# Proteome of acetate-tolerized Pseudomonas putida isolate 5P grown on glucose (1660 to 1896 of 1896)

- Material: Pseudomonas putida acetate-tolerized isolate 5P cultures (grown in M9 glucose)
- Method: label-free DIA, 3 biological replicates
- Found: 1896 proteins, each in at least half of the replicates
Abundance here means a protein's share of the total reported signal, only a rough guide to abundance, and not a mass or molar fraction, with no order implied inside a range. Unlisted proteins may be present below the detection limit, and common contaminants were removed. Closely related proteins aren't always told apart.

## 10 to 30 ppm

| gene name | name |
| --- | --- |
| ccoN-2 | Cytochrome c oxidase, cbb3-type, subunit I |
| cobO | Cob(I)alamin adenosyltransferase |
| cycA | D-serine/D-alanine/glycine transporter |
| cysZ | Sulfate transporter CysZ |
| dppA | Dipeptide ABC transporter, periplasmic dipeptide-binding protein |
| dsbG | Thiol:disulfide interchange protein DsbG |
| dsrE | DsrE protein |
| dusB | tRNA-dihydrouridine synthase B |
| envZ | Histidine kinase |
| eutC | Ethanolamine ammonia-lyase small subunit |
| fadAx | 3-ketoacyl-CoA thiolase |
| fadD2 | Long-chain-fatty-acid--CoA ligase |
| fadH | 2,4-dienoyl-CoA reductase FadH |
| flgE | Flagellar hook protein FlgE |
| fliA | RNA polymerase sigma factor FliA |
| fliF | Flagellar M-ring protein |
| fliL | Flagellar protein FliL |
| folA | Dihydrofolate reductase |
| fruK | Phosphofructokinase |
| ftsI | Penicillin-binding protein 3 |
| gacS | Histidine kinase |
| hslR | Heat shock protein 15 |
| htpX | Protease HtpX |
| hutU | Urocanate hydratase |
| hyi | Hydroxypyruvate isomerase |
| ispE | 4-diphosphocytidyl-2-C-methyl-D-erythritol kinase |
| kdpD | Histidine kinase |
| kdtA | 3-deoxy-D-manno-octulosonic-acid transferase |
| kup | Probable potassium transport system protein Kup |
| lgt | Phosphatidylglycerol--prolipoprotein diacylglyceryl transferase |
| lrp | Leucine-responsive regulatory protein |
| maf-1 | dTTP/UTP pyrophosphatase |
| moaC | Cyclic pyranopterin monophosphate synthase |
| nhaA2 | Na(+)/H(+) antiporter NhaA 2 |
| nnrD | ADP-dependent (S)-NAD(P)H-hydrate dehydratase |
| nrdR | Transcriptional repressor NrdR |
| ntrB | Histidine kinase |
| nuoK | NADH-quinone oxidoreductase subunit K |
| oprG | Outer membrane protein OprG |
| orn | Oligoribonuclease |
| pcm | Protein-L-isoaspartate O-methyltransferase |
| pilJ | Type IV pili methyl-accepting chemotaxis transducer PilJ |
| plsX | Phosphate acyltransferase |
| pncB | Nicotinate phosphoribosyltransferase |
| PP_0030 | Histidine kinase |
| PP_0046 | Porin, putative |
| PP_0142 | ABC transporter, permease protein, putative |
| PP_0144 | Metalloprotease, insulinase family |
| PP_0145 | Na+/Pi cotransporter family protein |
| PP_0181 | TIGR02647 family protein |
| PP_0263 | Sigma-54 dependent response regulator |
| PP_0285 | Probable Fe(2+)-trafficking protein |
| PP_0299 | Uncharacterized protein |
| PP_0319 | Cell division protein ZapA |
| PP_0430 | Uncharacterized protein |
| PP_0484 | Major facilitator family transporter |
| PP_0639 | DUF4276 family protein |
| PP_0694 | Chromosome partitioning protein |
| PP_0735 | Molybdopterin biosynthesis MoeB protein, putative |
| PP_0891 | Lipid/polyisoprenoid-binding YceI-like domain-containing protein |
| PP_0908 | DUF1513 domain-containing protein |
| PP_0983 | LPS export ABC transporter permease LptG |
| PP_1062 | MutT/nudix family protein |
| PP_1077 | Cys-tRNA(Pro)/Cys-tRNA(Cys) deacylase |
| PP_1142 | DUF2288 domain-containing protein |
| PP_1152 | Membrane fusion protein, putative |
| PP_1274 | Oxidoreductase, short-chain dehydrogenase/reductase family |
| PP_1310 | Serine aminopeptidase S33 domain-containing protein |
| PP_1492 | Sensor histidine kinase/response regulator |
| PP_1517 | RND efflux transporter |
| PP_1523 | Uncharacterized protein |
| PP_1526 | Beta-(1-3)-glucosyl transferase, putative |
| PP_1633 | Quorum-sensing-regulated virulence factor |
| PP_1642 | DNA-3-methyladenine glycosylase I |
| PP_1648 | Uncharacterized protein |
| PP_1721 | Hydrolase, haloacid dehalogenase-like family |
| PP_1738 | Serine/threonine protein kinase |
| PP_1759 | DSBA-like thioredoxin domain-containing protein |
| PP_1761 | Sensory box protein/GGDEF family protein |
| PP_1778 | Transport permease protein |
| PP_1806 | Arabinose 5-phosphate isomerase |
| PP_1899 | ExbD/TolR family protein |
| PP_1942 | Transcriptional regulator, LysR family |
| PP_1970 | Lipoprotein, putative |
| PP_2013 | Calcineurin-like phosphoesterase domain-containing protein |
| PP_2015 | DUF1315 family protein |
| PP_2083 | Lipase, putative |
| PP_2102 | Deoxyguanosinetriphosphate triphosphohydrolase, putative |
| PP_2126 | DNA-binding response regulator, LuxR family |
| PP_2230 | Multicomponent potassium-proton antiporter, subunit A/B, putative |
| PP_2332 | Retropepsin-like aspartic endopeptidase domain-containing protein |
| PP_2351 | Acetyl-CoA synthetase, putative |
| PP_2806 | Transcriptional regulator, TetR family |
| PP_2893 | Translocation and assembly module TamB C-terminal domain-containing protein |
| PP_2908 | Transcriptional regulator, putative |
| PP_2945 | Sensor histidine kinase/response regulator |
| PP_2950 | Nuclear transport factor 2 family protein |
| PP_3087 | Excinuclease ABC, A subunit, putative |
| PP_3090 | OmpA domain protein |
| PP_3126 | Polysaccharide export protein, putative |
| PP_3135 | Glycosyl transferase, putative |
| PP_3291 | Metallo-beta-lactamase family protein |
| PP_3509 | Glyoxalase family protein |
| PP_3526 | Transcriptional regulator, AraC family |
| PP_3569 | Quinate dehydrogenase (Pyrroloquinoline-quinone), putative |
| PP_3585 | RND transporter, membrane fusion protein |
| PP_3602 | Ketoglutarate semialdehyde dehydrogenase |
| PP_3622 | Isoquinoline 1-oxidoreductase, beta subunit, putative |
| PP_3758 | Response regulator/sensor histidine kinase |
| PP_3822 | Cytochrome c family protein |
| PP_3954 | Periplasmic binding protein, putative |
| PP_4013 | MutT/nudix family protein |
| PP_4146 | Peptide ABC transporter, periplamic peptide-binding protein |
| PP_4148 | Peptide ABC transporter, permease protein |
| PP_4173 | Histidine kinase |
| PP_4213 | Dipeptidase, putative |
| PP_4214 | Aminotransferase, class V |
| PP_4218 | Lipase/esterase family protein |
| PP_4245 | Siderophore biosynthesis protein, putative |
| PP_4261 | Cation-transporting P-type ATPase |
| PP_4293 | Nucleoside-specific outer membrane channel protein Tsx |
| PP_4306 | S-adenosylmethionine-dependent methyltransferase domain-containing protein |
| PP_4362 | HPt domain-containing protein |
| PP_4399 | Glutamine synthetase, putative |
| PP_4447 | DUF4297 domain-containing protein |
| PP_4495 | Aromatic amino acid transporter |
| PP_4543 | N-acetyltransferase |
| PP_4574 | VWA domain-containing protein |
| PP_4582 | Uncharacterized protein |
| PP_4593 | DUF465 domain-containing protein |
| PP_4804 | Lipoprotein, rare lipoprotein A family |
| PP_4871 | Cytokinin riboside 5'-monophosphate phosphoribohydrolase |
| PP_4887 | DUF2867 domain-containing protein |
| PP_4906 | HDOD domain-containing protein |
| PP_4932 | D-arabinose 1-dehydrogenase |
| PP_4942 | GNAT family N-acetyltransferase |
| PP_4954 | Uncharacterized protein |
| PP_4988 | Type IV pili sensor histidine kinase/response regulator, PilL/ChpA fusion protein |
| PP_5002 | Gamma-butyrobetaine hydroxylase-like N-terminal domain-containing protein |
| PP_5067 | Potassium efflux system protein KefA, putative |
| PP_5163 | Acetyltransferase, CysE/LacA/LpxA/NodL family |
| PP_5174 | Efflux membrane fusion protein, RND family |
| PP_5252 | Amidohydrolase 3 domain-containing protein |
| PP_5267 | Cytochrome c5 |
| PP_5340 | Acetylpolyamine aminohydrolase |
| PP_5341 | ABC transporter, periplasmic polyamine-binding protein, putative |
| pstB2 | Phosphate import ATP-binding protein PstB 2 |
| pvdQ | Acyl-homoserine lactone acylase PvdQ |
| quiC1 | 3-dehydroshikimate dehydratase |
| recC | RecBCD enzyme subunit RecC |
| rimK | Probable alpha-L-glutamate ligase |
| rlmD | 23S rRNA (uracil(1939)-C(5))-methyltransferase RlmD |
| slyD | Peptidyl-prolyl cis-trans isomerase |
| smc | Chromosome partition protein Smc |
| ssuA | Sulfonate ABC transporter, periplasmic sulfonate-binding protein SsuA |
| ssuE | FMN reductase (NADPH) |
| tonB | Ferric siderophore transport system, periplasmic binding protein TonB |
| zwf-3 | Glucose-6-phosphate 1-dehydrogenase |

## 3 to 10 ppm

| symbol | description |
| --- | --- |
| aat | Leucyl/phenylalanyl-tRNA--protein transferase |
| aroF-2 | Phospho-2-dehydro-3-deoxyheptonate aldolase |
| arsC-1 | Arsenate reductase |
| bkdA2 | 2-oxoisovalerate dehydrogenase, beta subunit |
| cobT | Nicotinate-nucleotide--dimethylbenzimidazole phosphoribosyltransferase |
| fadB2x | 3-hydroxyacyl-CoA dehydrogenase FadB2x |
| flgL | Flagellar hook-associated protein FlgL |
| lpdV | Dihydrolipoyl dehydrogenase |
| mltF | Membrane-bound lytic murein transglycosylase F |
| moeA | Molybdopterin biosynthesis MoeA protein |
| nicR | HTH-type transcriptional repressor NicR |
| PP_0053 | Sulfide:quinone oxidoreductase |
| PP_0224 | Monooxygenase, DszC family |
| PP_0280 | Amino acid ABC transporter, permease protein |
| PP_0375 | Prolyl oligopeptidase family protein |
| PP_0426 | Membrane protein, putative |
| PP_0536 | Hemerythrin-like domain-containing protein |
| PP_0624 | Laccase domain protein |
| PP_0887 | Histidine kinase |
| PP_1146 | Lipoprotein |
| PP_1198 | Transcriptional regulator, Cro/CI family |
| PP_1264 | Fusaric acid resistance protein, putative |
| PP_1359 | Membrane protein FxsA |
| PP_1453 | MutT/nudix family protein |
| PP_1458 | Metabolite-proton symporter |
| PP_1487 | Tellurite resistance TerB family protein |
| PP_2002 | Oxidoreductase, short chain dehydrogenase/reductase family |
| PP_2032 | ATPase, putative |
| PP_2053 | DUF3144 domain-containing protein |
| PP_2277 | Uncharacterized protein |
| PP_2296 | MarR family transcriptional regulator |
| PP_2354 | Sensory box histidine kinase/response regulator |
| PP_2422 | Alkyl hydroperoxide reductase AhpD |
| PP_2447 | Peptidase C39 family protein |
| PP_2484 | Transcriptional regulator, ArsR family |
| PP_2505 | GAF domain/GGDEF domain protein |
| PP_2507 | Oxidoreductase, short-chain dehydrogenase/reductase family |
| PP_2552 | DOPA decarboxylase |
| PP_2884 | Transcriptional regulator, putative |
| PP_2942 | Response regulator |
| PP_2989 | Oxidoreductase, short chain dehydrogenase/reductase family |
| PP_3092 | Type IV / VI secretion system DotU domain-containing protein |
| PP_3227 | Transcriptional regulator, LysR family |
| PP_3528 | ABC transporter, periplasmic substrate-binding protein, putative |
| PP_3599 | 5-dehydro-4-deoxyglucarate dehydratase |
| PP_3651 | Sensor histidine kinase/response regulator |
| PP_3808 | Antibiotic synthesis protein MbtH |
| PP_3823 | Cytochrome c-type protein |
| PP_3834 | non-specific serine/threonine protein kinase |
| PP_3924 | SCP2 domain-containing protein |
| PP_4151 | Excisionase domain protein |
| PP_4396 | Flagellar biosynthesis protein FlgN |
| PP_4460 | Transcriptional regulator, LysR family |
| PP_4576 | Allophanate hydrolase subunit |
| PP_4602 | Transcriptional regulator, AraC family |
| PP_4780 | Acyl-CoA dehydrogenase, putative |
| PP_4785 | Sel1 repeat family protein |
| PP_4916 | Esterase |
| PP_4933 | Metal ABC transporter ATPase |
| PP_5019 | Ribosomal RNA small subunit methyltransferase E |
| PP_5094 | Pyridoxal phosphate homeostasis protein |
| PP_5166 | Sigma-54 dependent transcriptional regulator |
| PP_5202 | Cell division protein ZapA |
| PP_5350 | Transcriptional regulator, RpiR family |
| PP_5389 | Isoprenylcysteine carboxyl methyltransferase |
| PP_5391 | Uncharacterized protein |
| pqqE | PqqA peptide cyclase |
| recJ | Single-stranded-DNA-specific exonuclease RecJ |
| rnpA | Ribonuclease P protein component |
| sigX | RNA polymerase sigma factor SigX |
| thiL | Thiamine-monophosphate kinase |
| uhpA | DNA-binding response regulator UhpA |

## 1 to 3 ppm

| gene | protein name |
| --- | --- |
| plsY | Glycerol-3-phosphate acyltransferase |
| PP_0595 | Transcriptional regulator, LysR family |
| PP_0772 | Metallo-beta-lactamase family protein |
| PP_2628 | ABC transporter, ATP-binding protein |
| PP_3096 | Type VI secretion system baseplate subunit TssG |
| PP_4115 | Uncharacterized protein |
| PP_4886 | Hcp1 family type VI secretion system effector |